== Homo sapiens RASL10B – Ras-like protein family member 10B [Q96S79] ==

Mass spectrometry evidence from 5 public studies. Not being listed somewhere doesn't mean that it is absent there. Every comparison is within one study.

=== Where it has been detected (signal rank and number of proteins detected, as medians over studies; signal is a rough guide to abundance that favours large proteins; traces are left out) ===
* leukemic stem/progenitor cells [no. 4100 of 7800 (1 study)]
* A375 cells [no. 3600 of 5500 (1 study)]
* mobilized peripheral blood CD34+ cells [no. 5000 of 8300 (1 study)]

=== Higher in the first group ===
* human induced pluripotent stem cells 201B7 vs human dermal fibroblasts HDF1388 in culture; iPSC 201B7 vs parental dermal fibroblasts: quantified only in iPSC (n=3)
* human K562 cells; 10-fold excess cysteine vs complete medium (24 h): 1.7-fold (n=4)

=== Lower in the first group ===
* proliferative early-passage human IMR90 lung fibroblasts; Inflachromene (5 days) vs untreated: 1.8-fold (n=3)
* proliferative early-passage human IMR90 lung fibroblasts; serum starvation (0.01% FBS, 1 day) vs complete medium: 2.3-fold (n=3)